Title: PP_4399 (Glutamine synthetase) in Pseudomonas putida

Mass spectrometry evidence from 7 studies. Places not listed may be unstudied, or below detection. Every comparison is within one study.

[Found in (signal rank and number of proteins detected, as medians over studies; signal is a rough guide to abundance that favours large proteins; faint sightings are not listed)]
cultured cells: no. 1100 of 2000 (6 studies, 690 to 1400)

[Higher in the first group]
gacA deletion vs parent strain — engineered Pseudomonas putida KT2440 strain 2162 cells — 3.3-fold (n=4)
CRISPRi PP_0812+PP_0813+PP_4189 vs control strain — Pseudomonas putida KT2440 CRISPRi strains engineered for isoprenol production — 3.1-fold (n=3)

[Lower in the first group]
p-coumarate added to D-alanine and L-malate vs D-alanine and L-malate alone — engineered Pseudomonas putida KT2440 strain grown in M9 minimal medium — 3.6-fold (n=3)